# Bacillus subtilis yxeI – Penicillin V acylase [P54948]

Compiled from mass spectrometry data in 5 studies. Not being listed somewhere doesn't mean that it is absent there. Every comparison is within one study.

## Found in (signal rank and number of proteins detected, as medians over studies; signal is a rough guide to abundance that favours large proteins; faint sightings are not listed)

spores and germinating cells | rank 640 of 1500 (1 study)
cultured cells | rank 650 of 1400 (2 studies, 610 to 680)

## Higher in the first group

Bacillus subtilis PY79 wild-type cells; 3% ethanol (60 min) vs untreated: 1.8× (n=3)
Bacillus subtilis PY79 cells with stop codons in rsbRA and rsbS and deletion of other stressosome components; 3% ethanol (60 min) vs untreated, in rsbRA/rsbS stop-codon strain: 2.2× (n=3)
pellicle biofilm of Bacillus subtilis NCIB 3610; 20 h vs 8 h of biofilm growth: 1.6× (n=3)

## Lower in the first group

Bacillus subtilis PY79 cells with stop codons in rsbRA and rsbS and deletion of other stressosome components vs Bacillus subtilis PY79 wild-type cells; rsbRA and rsbS stop codons with other stressosome component deletions vs wild type, untreated: 2.8× (n=3)